## atp6v1a.L, H(+)-transporting two-sector ATPase, Xenopus laevis [Q4KLX0]

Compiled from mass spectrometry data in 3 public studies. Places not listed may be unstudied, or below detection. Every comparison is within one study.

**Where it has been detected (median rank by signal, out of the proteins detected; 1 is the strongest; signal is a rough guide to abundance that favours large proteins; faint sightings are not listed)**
* oocytes — #750 of 5100 (1 study)

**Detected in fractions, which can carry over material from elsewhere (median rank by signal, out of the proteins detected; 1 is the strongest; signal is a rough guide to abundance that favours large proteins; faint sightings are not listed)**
* D11 blastomere, aspirated subcellular portion — #260 of 1200 (1 study)
* egg extract, sucrose gradient fraction — #480 of 2000 (1 study)